Title: Danio rerio tacc1, Transforming acidic coiled-coil-containing protein 1 isoform X1 [A0A8M9PU00]

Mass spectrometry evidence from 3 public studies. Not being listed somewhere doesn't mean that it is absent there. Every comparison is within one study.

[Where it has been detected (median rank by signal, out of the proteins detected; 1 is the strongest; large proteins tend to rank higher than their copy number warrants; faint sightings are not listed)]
  PAC2 cells: #2300 of 6400 (1 study)
  ventricle: #3500 of 5000 (1 study)
  larval trunk: #3900 of 5700 (1 study)